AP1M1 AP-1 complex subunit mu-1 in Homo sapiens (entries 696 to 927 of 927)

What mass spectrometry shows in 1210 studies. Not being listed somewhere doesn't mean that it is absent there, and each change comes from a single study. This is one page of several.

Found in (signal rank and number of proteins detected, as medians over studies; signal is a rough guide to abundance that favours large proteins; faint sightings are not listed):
* heart; #2300 of 4200 (3 studies, 850 to 2500)
* honeycomb cyst airway; #2100 of 3500 (1 study)
* BeWo b30 cells; #2300 of 4000 (1 study)
* cardiac microtissue; #2100 of 3300 (1 study)
* placental villi; #2100 of 3200 (1 study)
* KM12L4a cells; #2700 of 5600 (1 study)
* esophagus; #2800 of 5800 (3 studies, 1100 to 3000)
* jejunal enterocytes; #2900 of 6200 (1 study)
* femoral artery; #2200 of 3600 (1 study)
* HFFF-TERT fibroblasts (Homo sapiens with human cytomegalovirus); #2800 of 5800 (1 study)
* jejunal mucosa; #3000 of 6400 (1 study)
* CaOV3 cells; #2700 of 5000 (1 study)
* colon; #2600 of 4600 (4 studies, 1800 to 3000)
* colon goblet cells; #3100 of 6800 (1 study)
* SCC-25 cells; #2200 of 3300 (1 study)
* HSC-6 cells; #2200 of 3200 (1 study)
* low-grade serous ovarian carcinoma cell lines; #2800 of 5500 (1 study)
* NLF cells; #2300 of 3600 (1 study)
* right atrial appendage; #2400 of 3900 (1 study)
* enteroids; #3100 of 6300 (1 study)
* Ishikawa cells; #2900 of 5400 (2 studies, 2000 to 3800)
* HCT-15 cells; #2900 of 5400 (1 study)
* trophoblast stem cells; #2600 of 4400 (1 study)
* A431/CCKBR cells; #2400 of 3500 (1 study)
* left atrium; #3000 of 5300 (1 study)
* urothelial cells; #3600 of 7500 (1 study)
* aortic valve; #2600 of 3800 (1 study)
* urothelial cells (Homo sapiens with BK polyomavirus); #3600 of 7500 (1 study)
* NBL-S cells; #2600 of 3900 (1 study)
* transplanted colon organoids; #2900 of 4700 (1 study)
* KMS-34 cells; #3000 of 4700 (1 study)
* naive pluripotent stem cells; #2900 of 4300 (1 study)
* jejunal enteroids; #3700 of 6700 (1 study)
* RH36 cells; #2900 of 4300 (1 study)
* right atrium; #3300 of 5200 (2 studies, 3100 to 3500)
* OE33 cells; #3100 of 4600 (2 studies, 2600 to 3600)
* H9 embryonic stem cells; #3100 of 4600 (1 study)
* NIH:OVCAR-3 cells; #3300 of 4900 (1 study)
* intestinal epithelial cell monolayers; #3600 of 5500 (1 study)

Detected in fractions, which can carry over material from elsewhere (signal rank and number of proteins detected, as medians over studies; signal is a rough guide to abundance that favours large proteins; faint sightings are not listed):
* H1299 cells, nuclear inclusions; #340 of 3300 (1 study)
* MDS-L cells, nucleus; #290 of 2400 (1 study)
* fetal cortex cerebroids, insoluble extracellular matrix fraction; #350 of 2500 (1 study)
* MDA-MB-231 cells, extracellular vesicles; #320 of 1900 (1 study)
* HUVEC, culture medium; #420 of 3100 (1 study)
* IMR-90 cells, insoluble fraction; #740 of 7300 (1 study)
* HEK293T cells, lysosomes; #450 of 2700 (1 study)
* HEK293T cells, gel filtration complex fractions; #340 of 1500 (1 study)
* BEAS-2B cells, cytoplasm; #560 of 3800 (1 study)
* retinal pigment epithelium, mitochondria-enriched fraction; #610 of 4100 (1 study)
* angular gyrus, Sarkosyl-soluble fraction; #630 of 4000 (1 study)
* angular gyrus, sarkosyl-insoluble fraction; #890 of 7500 (1 study)
* virions (Human betaherpesvirus 5 with Homo sapiens); #450 of 1800 (1 study)
* ARPE-19 cells, late endosomes; #530 of 2400 (1 study)
* liver, microsomes; #680 of 3800 (1 study)
* fibroblasts, cytosol; #880 of 6100 (1 study)
* fibroblasts, cytosol (Homo sapiens with Murine respirovirus); #880 of 5900 (1 study)
* MIA PaCa-2 cells, soluble fraction; #540 of 2000 (1 study)
* ARPE-19 cells, early endosomes; #630 of 2600 (1 study)
* neuroblastoma xenograft, plasma membrane; #830 of 4400 (1 study)
* myotubes, culture medium; #620 of 2500 (1 study)
* MOLM-14 cells, extracellular vesicles; #670 of 2800 (1 study)
* NBL-S cells, plasma membrane; #920 of 4800 (1 study)
* HEK293 cells, soluble fraction; #870 of 4200 (1 study)
* trophectoderm stem cells, nanovesicles; #620 of 2100 (1 study)
* SH-SY5Y cells, plasma membrane; #920 of 4600 (1 study)
* 3D bone model, culture medium; #650 of 2300 (1 study)
* T128 cells, cell surface; #730 of 2800 (1 study)
* HBEC34-KT cells, culture medium; #1000 of 5000 (1 study)
* K562 cells, lysosomes; #870 of 3700 (1 study)
* K562 cells, NP-40-soluble fraction; #1100 of 5400 (1 study)
* AMO-1 cells, cell surface; #710 of 2400 (2 studies, 640 to 770)
* cerebral cortex, synaptoneurosomes; #1100 of 5400 (1 study)
* HEK293 cells, culture medium; #740 of 2500 (1 study)
* fibroblasts, organelles (Homo sapiens with Murine respirovirus); #1200 of 6700 (1 study)
* metastatic melanoma tissue, extracellular vesicles; #1200 of 6000 (1 study)
* Huh7 cells, cytoplasm; #1100 of 5700 (1 study)
* HEK293F cells, cytosol; #810 of 2900 (1 study)
* A549 cells, late endosomes (Homo sapiens with Influenza A virus); #1300 of 7200 (1 study)
* fibroblasts, organelles; #1200 of 6700 (1 study)
* vascular smooth muscle cells, extracellular vesicles; #940 of 3900 (1 study)
* U2OS cells, microtubule-enriched residue; #840 of 2800 (1 study)
* HEK293T cells, REEP5-positive ER membrane vesicles; #960 of 3700 (1 study)
* NLF cells, plasma membrane; #1100 of 4300 (1 study)
* HEK293F cells, cytoplasm; #1300 of 5700 (1 study)
* SK-N-BE(2)-C cells, plasma membrane; #1200 of 4900 (1 study)
* spinal cord, synaptoneurosomes; #1300 of 5500 (1 study)
* LS1034 cells, culture medium; #1300 of 5700 (1 study)
* engineered vascular tissue, ECM-enriched extract (guanidine); #1500 of 7800 (1 study)
* Jurkat cells, extracellular vesicles; #1200 of 4600 (1 study)
* A549 cells, early endosomes (Homo sapiens with Influenza A virus); #1600 of 7400 (1 study)
* MDA-MB-231 cells, cytosol; #1200 of 4200 (1 study)
* rhabdomyosarcoma cells, membranes; #1300 of 4500 (1 study)
* MDA-MB-231 cells, nucleus; #1400 of 4600 (1 study)
* foreskin fibroblasts, cytoplasm; #1600 of 5900 (1 study)
* engineered vascular tissue, soluble extract; #1900 of 8100 (1 study)
* HEK293T cells, microsomes; #1700 of 6400 (1 study)
* cerebral cortex, microvessels; #1800 of 6100 (1 study)
* IMR-90 cells, soluble fraction; #2100 of 7100 (1 study)

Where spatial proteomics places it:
* endoplasmic reticulum (UniProt gives Golgi and cytoplasmic vesicle); MRC-5 cells, fibroblasts
* cytosol, including cytoskeleton; MCF7 cells, U251 cells
* cytoplasm; MRC-5 cells

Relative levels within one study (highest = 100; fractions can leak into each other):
* PL-21 cells 100, OCI-AML5 cells 92, SKM-1 cells 89, SET-2 cells 89, down to ME-1 cells 43
* TT cells 100, COR-L24 cells 54, KYSE-270 cells 32, SU.86.86 cells 27
* HFE cells 100, MKN cells 44
* iPSC-derived endothelial cells 100, HUVEC 81, induced pluripotent stem cells 23
* Huh7 cells 100, HLF cells 87, Hep3B cells 86, HepG2 cells 86, down to HuH-6 cells 49
* NCI-H2030 cells 100, NCI-H1975 cells 87, SK-MEL-147 cells 74, BLM cells 69, down to A431 cells 42
* MIA PaCa-2 cells 100, SW1990 cells 93, AsPC-1 cells 84, Panc 10.05 cells 69, down to HPAC cells 23
* Huh7 cells 100, HLF cells 87, Hep3B cells 86, HepG2 cells 85, down to Huh-6 cells 49
* SK-OV-3 cells 100, OVSAHO cells 80, KURAMOCHI cells 74, IGROV1 cells 70, down to NIH:OVCAR-3 cells 37
* fractions of neural stem cells: cytosol 100, whole 89, nucleus 41

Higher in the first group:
* RTCB knockout vs non-targeting control, both pre-treated with interferon alpha, in human A549 lung adenocarcinoma cells pre-treated with interferon alpha: 1.6x (n=4)
* SARS-CoV-2 infection (24 h) vs mock, in human Calu-3 cells: 1.4x (n=3)
* day 120 vs day 0 of differentiation, in human cerebral organoids derived from stem cells: 1.3x (n=4)
* colon tumour vs non-tumour mucosa, in extracellular vesicles isolated from the interstitium of human colon tissue: 1.8x (n=10)
* cortical organoids (IDMA medium) vs undifferentiated iPSCs, in 10-week cortical organoids differentiated from human induced pluripotent stem cells vs human induced pluripotent stem cells (UCLiOO017-A-1 line): 3.9x (n=3)
* cortical organoids (BrainPhys medium) vs undifferentiated iPSCs, in 10-week cortical organoids differentiated from human induced pluripotent stem cells vs human induced pluripotent stem cells (UCLiOO017-A-1 line): 2.6x (n=3)
* gefitinib-resistant HCC827/GR vs parental HCC827, in human HCC827 lung adenocarcinoma cells: 4.1x (n=3)
* cysteine-free medium vs complete medium (24 h), in human HEK293T cells: 1.6x (n=4)
* MG132 vs DMSO in cysteine-free medium, in human HEK293T cells: 2.3x (n=4)
* day 12 of hepatogenic differentiation vs day 0 undifferentiated, in human induced pluripotent stem cells undergoing hepatogenic differentiation: 2.5x (n=4)
* day 12 of HC3X differentiation vs day 0 undifferentiated, in human induced pluripotent stem cells undergoing hepatogenic differentiation: 2.4x (n=4)
* day 20 of HC3X differentiation vs day 0 undifferentiated, in human induced pluripotent stem cells undergoing hepatogenic differentiation: 2.8x (n=4)
* induced hepatocytes vs iPSCs, both control, in induced hepatocytes differentiated from human iPSCs in culture vs human induced pluripotent stem cells: 2.3x (n=5)
* Ngn2-induced neurons (18 days) vs hiPSCs, in human hiPSC-derived Ngn2-induced neurons vs human hiPSCs: 2.7x (n=2)
* day 2 vs day 0 of neuronal differentiation, in H9 human embryonic stem cells differentiating into induced neurons by NGN2 induction: 1.4x (n=2)
* day 4 vs day 0 of neuronal differentiation, in H9 human embryonic stem cells differentiating into induced neurons by NGN2 induction: 1.7x (n=2)
* day 6 vs day 0 of neuronal differentiation, in H9 human embryonic stem cells differentiating into induced neurons by NGN2 induction: 1.8x (n=2)
* day 8 vs day 0 of neuronal differentiation, in H9 human embryonic stem cells differentiating into induced neurons by NGN2 induction: 1.8x (n=2); this study has 2 more such comparisons
* day 40 neurons vs undifferentiated iPSCs, in human iPSC-derived NGN2-induced glial-free excitatory neurons (igNeurons) differentiated from iPSCs: 1.8x (n=3)
* day 7 of neuronal induction vs undifferentiated iPSCs, in human iPSC-derived cells carrying doxycycline-inducible NGN2, cultured feeder-free: 1.6x (n=3)
* day 60 vs day 5 of maturation, cTnC D65A mutant, in human iPSC-derived cardiomyocytes: 2.9x (n=3)
* iPSC-derived endothelial cells (day 21) vs undifferentiated iPSCs, in human iPSC-derived endothelial cells vs human induced pluripotent stem cells: 4.4x (n=3)
* day 17 of differentiation vs day 0, in human induced pluripotent stem cells differentiated into keratinocytes in culture: 2.3x (n=5)
* day 3 of neuronal differentiation vs undifferentiated iPSCs, in human KOLF2.1J iPSCs differentiated into neurons in culture: 1.8x (n=5)
* day 7 of neuronal differentiation vs undifferentiated iPSCs, in human KOLF2.1J iPSCs differentiated into neurons in culture: 1.9x (n=5)
* day 10 of neuronal differentiation vs undifferentiated iPSCs, in human KOLF2.1J iPSCs differentiated into neurons in culture: 2.3x (n=5)
* day 14 of neuronal differentiation vs undifferentiated iPSCs, in human KOLF2.1J iPSCs differentiated into neurons in culture: 2.3x (n=5); this study has 2 more such comparisons
* day 3 vs day 0 of doxycycline-induced NGN3 differentiation, in human NGN3-inducible iPSC-derived neurons (NGN3m line) differentiated in culture: 2.1x (n=3)
* day 5 vs day 0 of doxycycline-induced NGN3 differentiation, in human NGN3-inducible iPSC-derived neurons (NGN3m line) differentiated in culture: 1.7x (n=3)
* day 13 of differentiation vs day 0 iPSCs, in human Ff-I01 iPSCs differentiated into hepatocyte-like cells in 2D culture: 1.6x (n=3)
* day 17 of differentiation vs day 0 iPSCs, in human Ff-I01 iPSCs differentiated into hepatocyte-like cells in 2D culture: 1.9x (n=2)
* day 21 of differentiation vs day 0 iPSCs, in human Ff-I01 iPSCs differentiated into hepatocyte-like cells in 2D culture: 2.4x (n=3)
* MYLIP knockdown vs non-targeting control, in lysosomes isolated by Lyso-IP from human K562 CRISPRi cells (total lysosomal extract): 1.3x (n=3)
* TGF-β1 (10 days) vs untreated, in human MCF10A cells: 1.4x (n=2)
* palbociclib (7 days) vs DMSO, in serum-free culture medium of human MDA-MB-231 breast cancer cells: 1.3x (n=3)
* SETDB1 knockdown vs control siRNA, untreated, in conditioned medium of immortalized Duchenne muscular dystrophy human myotubes: 4.3x (n=3)
* PC3 prostate cancer cells vs benign RWPE-1 cells, both in MEM, in human PC3 prostate cancer cells vs human RWPE-1 benign prostate epithelial cells: 2x (n=3)
* palbociclib alone (enlarged) vs palbociclib plus Torin1 for 6 days, in human RPE1 cells arrested in G1 with palbociclib: 1.4x (n=3)
* 2 days after wounding vs 1 day after wounding, in full-thickness skin biopsies from leg wounds of healthy older adults: 1.4x (n=14)
* 7 days after wounding vs 1 day after wounding, in full-thickness skin biopsies from leg wounds of healthy older adults: 1.4x (n=14)
* periprosthetic joint infection vs non-infectious arthroplasty failure, in sonicate fluid from arthroplasty components removed at revision surgery from people: 1.6x (n=24)
* 4 days vs 0 min of differentiation, in human pluripotent stem cells differentiating into cerebral organoids: 1.3x (n=4)
* 8 days vs 0 min of differentiation, in human pluripotent stem cells differentiating into cerebral organoids: 1.4x (n=4)
* hypoxia vs normoxia, both at pH 6.4, in human SW1222 colorectal cancer cells: 1.5x (n=3)
* acidic pH 6.4 vs pH 7.4, both in hypoxia, in human SW1222 colorectal cancer cells: 1.5x (n=3)
* 2% DMSO vs N2B27 medium without DMSO, in human naive pluripotent stem cells differentiated in 2D culture toward trophectoderm: 1.5x

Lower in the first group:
* SARS-CoV-2 infection vs mock, in primary human brain astrocytes cultured from healthy cortical tissue: 1.4x (n=3)
* HIV-1 and SARS-CoV-2 co-infection vs mock, in primary human brain astrocytes cultured from healthy cortical tissue: 1.3x (n=3)
* EBV infection (2 days) vs uninfected, in primary B cells isolated from human peripheral blood and cultured: 1.5x (n=3)
* EBV infection (4 days) vs uninfected, in primary B cells isolated from human peripheral blood and cultured: 1.7x (n=3)
* EBV infection (7 days) vs uninfected, in primary B cells isolated from human peripheral blood and cultured: 1.7x (n=3)
* EBV infection (14 days) vs uninfected, in primary B cells isolated from human peripheral blood and cultured: 1.7x (n=3)
* EBV infection (28 days) vs uninfected, in primary B cells isolated from human peripheral blood and cultured: 1.6x (n=3)
* 30 days of differentiation vs undifferentiated stem cells, in human neocortex-derived neuroepithelial stem cell cultures: 1.5x (n=3)
* 3D bioreactor vs 2D plate culture, supermeres, in conditioned medium of human DiFi colorectal cancer cells: quantified only in Supermere 2D (n=3)
* iPSC 201B7 vs parental dermal fibroblasts, in human induced pluripotent stem cells 201B7 vs human dermal fibroblasts HDF1388 in culture: 2x (n=3)
* day 7 of differentiation vs day 0 iPSCs, in human Ff-I01 iPSCs differentiated into hepatocyte-like cells in 2D culture: 1.4x (n=3)
* lymphocyte-rich hepatocellular carcinoma vs adjacent normal tissue, in formalin-fixed paraffin-embedded liver tissue from patients with hepatocellular carcinoma: 1.6x (n=13)
* signet ring carcinoma cells vs non-cancerous epithelial cells, in laser-microdissected cells from formalin-fixed prostate tissue of a patient with signet ring cell carcinoma: 1.7x (n=3)
* chronic vs acute stimulation at day 8, in in vitro stimulated primary human T cells: 1.6x (n=3)
* H2O2 (60 min) vs untreated, in chromatin fraction of human U2OS cells: 1.7x (n=4)

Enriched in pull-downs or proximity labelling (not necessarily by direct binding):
* CLN3-HA pull-down under starvation vs control pull-down, in anti-HA immunoprecipitates from human ARPE19 cells with doxycycline-inducible CLN3-HA: quantified only in CLN3 starved (n=3)
* biotin labeling vs no biotin, both after bafilomycin A1 pretreatment, in streptavidin pull-downs from human cells expressing miniTurbo-OPTN-GFP: 5.7x (n=4)
* LNA phosphorothioate SSO pull-down vs beads alone, in streptavidin bead pull-downs from lysates of differentiated human KM571 muscle cells: quantified only in LNA SSO (n=3)
* 2'MOE phosphorothioate SSO pull-down vs beads alone, in streptavidin bead pull-downs from lysates of differentiated human KM571 muscle cells: quantified only in 2'MOE SSO (n=3)
* tcDNA TSB-T3 pull-down vs beads alone, in streptavidin bead pull-downs from lysates of differentiated human KM571 muscle cells: quantified only in tcDNA TSB-T3 (n=3)
* EGFP-MAST1 truncation mast27 pull-down vs EGFP alone, in GFP-Trap pull-downs from human HEK293 cells overexpressing EGFP-tagged constructs: 10x (n=3)
* EGFP-MAST1 truncation mast116 pull-down vs EGFP alone, in GFP-Trap pull-downs from human HEK293 cells overexpressing EGFP-tagged constructs: 11x (n=3)
* EGFP-MAST1 truncation mast168 pull-down vs EGFP alone, in GFP-Trap pull-downs from human HEK293 cells overexpressing EGFP-tagged constructs: 10x (n=3)
* Flag-GNL3 pull-down vs Flag vector control pull-down, in anti-Flag pull-downs from human HEK293 cells stably expressing Flag vector or Flag-GNL3: quantified only in Flag-GNL3 (n=3)
* Flag-CDR1 pull-down vs parental cell pull-down, in anti-FLAG pull-downs from human HEK293T cells expressing Flag-CDR1 vs anti-FLAG pull-downs from parental human HEK293T cells: quantified only in CDR1 bait (n=3)
* BirA*-PHF21A pull-down vs BirA*-NLS, in streptavidin pull-downs from human HEK293T cells transiently expressing BirA* fusion proteins: 4.9x (n=3)
* wild-type ZFP36L1-APEX2 pull-down vs GFP-APEX2 control, in streptavidin pull-downs of APEX2-labelled proteins from human HEK293T cells expressing APEX2 fusion constructs: 3.4x (n=3)
* MCP-HSF1-BEL1 pull-down vs unfused MCP pull-down, in anti-FLAG pull-downs from human HEK293T cells expressing dCas9 and a CXCR4-targeting gRNA: quantified only in HSF1-BEL1 (n=4)
* MCP-BEL1-VP16x2 pull-down vs unfused MCP pull-down, in anti-FLAG pull-downs from human HEK293T cells expressing dCas9 and a CXCR4-targeting gRNA: quantified only in BEL1-VP16x2 (n=4)
* MCP-VP16x2-BEL1 pull-down vs unfused MCP pull-down, in anti-FLAG pull-downs from human HEK293T cells expressing dCas9 and a CXCR4-targeting gRNA: quantified only in VP16x2-BEL1 (n=4)
* GFP-PRICKLE1 pull-down vs GFP alone, in anti-GFP pull-downs from human MDA-MB-231 breast cancer cells stably expressing GFP or GFP-PRICKLE1: 9.9x (n=2)
* 673A-Ald probe pull-down vs DMSO no-probe control, in streptavidin pull-downs from human cells with doxycycline-induced NRAS Q61R expression after 14 days of senescence induction: 2.6x (n=4)
* GFP-FAM111A wild type with doxycycline vs no doxycycline, in GFP-Trap pull-downs from human U2OS cells with doxycycline-inducible GFP-FAM111 constructs: 3.3x (n=3)
* ZBTB48 ChIP vs IgG ChIP, in anti-telomere-factor ChIP pull-downs of crosslinked chromatin from human U2OS cells: quantified only in ZBTB48 ChIP (n=4)

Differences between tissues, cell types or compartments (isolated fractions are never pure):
* primary adipocytes vs stromal vascular fraction, in Homo sapiens: 1.5x lower (n=7)
* density fraction 4 (endo-lysosomal-enriched EVs) vs fraction 1 (plasma membrane-enriched EVs), in extracellular vesicles isolated by density gradient from postmortem brain tissue of individuals with Alzheimer's disease: 1.5x higher (n=8)
* immune-enriched vs tumor-enriched cellular neighborhood, in archival FFPE triple-negative breast cancer tissue, laser-microdissected cellular neighborhoods: 2.2x higher (n=4)
* nucleus vs cytosol, resting cells, in Homo sapiens CD4+ T cells: 2.8x lower (n=3)
* membrane/organelle fraction vs cytosol, resting cells, in Homo sapiens CD4+ T cells: 1.7x lower (n=3)
* nucleus vs cytoplasm in mock-infected cells, in Homo sapiens cultured cells: 4.7x lower (n=4)
* cultured fibroblasts vs cultured keratinocytes, in Homo sapiens: 2x higher (n=5)
* exomeres vs extracellular vesicle pellet, 2D culture, in conditioned medium of human DiFi colorectal cancer cells: quantified only in Exomere 2D (n=3)
* supermeres vs extracellular vesicle pellet, 2D culture, in conditioned medium of human DiFi colorectal cancer cells: quantified only in Supermere 2D (n=3)
* supermeres vs extracellular vesicle pellet, 3D culture, in conditioned medium of human DiFi colorectal cancer cells: quantified only in EV pellet 3D (n=3)
* fibroblasts vs embryonic stem cells, in Homo sapiens: 2.2x higher (n=3)
* fibroblastic foci vs IPF alveoli, in laser-capture microdissected formalin-fixed lung tissue from humans: 1.6x lower (n=12)
* fibroblasts vs iPSCs, in Homo sapiens: 1.5x higher (n=3)
* foreskin fibroblasts vs H9 embryonic stem cells, in Homo sapiens: 1.6x higher (n=3)
* foreskin fibroblasts vs HS980 embryonic stem cells, in Homo sapiens: 1.7x higher (n=3)
* HBMEC/ciB vs hCMEC/D3 plasma membrane, in Homo sapiens plasma membrane: 1.6x lower (n=3)
* nuclear fraction vs cytoplasmic fraction, in Homo sapiens HEK293F cells: 2.5x lower (n=4)
* HT-29 cells vs iPSCs, in Homo sapiens: 1.3x higher (n=3)
* HUVECs vs iPSCs, in Homo sapiens: 3.6x higher (n=3)
* neurites vs somata, wild-type ZNF804A, in Homo sapiens iPSC-derived cortical neurons: 1.6x higher (n=5)
* KURAMOCHI vs NIHOVCAR3 cells, in Homo sapiens: 2x higher (n=6)
* MoVes vs small EVs, in extracellular vesicles from human MDA-MB-231 breast cancer cells: 1.5x higher (n=3)
* monocytes vs CD8+ T cells, in Homo sapiens: 2.1x higher (n=4)
* nucleus vs whole cell input, in human neural stem cells: 2.2x lower (n=4)
* nucleus vs cytosol, in human neural stem cells: 2.4x lower (n=4)
* PC3 vs 22RV1 cells, both vehicle controls in full medium, in Homo sapiens: 4.2x higher (n=2)
* subacromial bursa vs supraspinatus tendon, in Homo sapiens: 1.5x lower (n=7)
* small membrane-bound remnants vs cell lysate, in human SW480 colorectal cancer cells: 1.9x higher (n=3)
* large extracellular vesicles vs cell lysate, in human SW620 colorectal cancer cells: 1.6x higher (n=3)
* small membrane-bound remnants vs cell lysate, in human SW620 colorectal cancer cells: 1.8x higher (n=3)

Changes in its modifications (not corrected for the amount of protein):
* S158 phosphorylation (Q9BXS5): 2 µM rosiglitazone vs solvent control, in differentiated human SGBS adipocytes at day 12: 3.8x lower (n=4)
* S158 phosphorylation (Q9BXS5): differentiated adipocytes (solvent) vs preadipocytes, in differentiated human SGBS adipocytes at day 12 vs human SGBS preadipocytes: 1.8x higher (n=4)
* T152 phosphorylation (Q9BXS5): 2 µM rosiglitazone vs solvent control, in differentiated human SGBS adipocytes at day 12: 2.1x higher (n=4)
* T152 phosphorylation (Q9BXS5): differentiated adipocytes (solvent) vs preadipocytes, in differentiated human SGBS adipocytes at day 12 vs human SGBS preadipocytes: 2x lower (n=4)
* T154 phosphorylation (Q9BXS5): 2 µM rosiglitazone vs solvent control, in differentiated human SGBS adipocytes at day 12: 3x lower (n=4)
* T154 phosphorylation (Q9BXS5): differentiated adipocytes (solvent) vs preadipocytes, in differentiated human SGBS adipocytes at day 12 vs human SGBS preadipocytes: 1.7x higher (n=4)
* T154 phosphorylation (Q9BXS5): 4 days vs 0 min of differentiation, in human pluripotent stem cells differentiating into cerebral organoids: 1.3x higher (n=4)
* T154 phosphorylation (Q9BXS5): 8 days vs 0 min of differentiation, in human pluripotent stem cells differentiating into cerebral organoids: 1.5x higher (n=4)
* T223 phosphorylation (Q9BXS5): 10% serum (10 min) vs untreated, in human BT-474 cells: 2.3x lower (n=4)
* T223 phosphorylation (Q9BXS5): 10% serum (10 min) vs untreated, in human cardiac myocytes (HCM) in culture: 4.1x lower (n=4)
* T223 phosphorylation (Q9BXS5): 10% serum (10 min) vs untreated, in human ML-1 cells: 2.7x lower (n=4)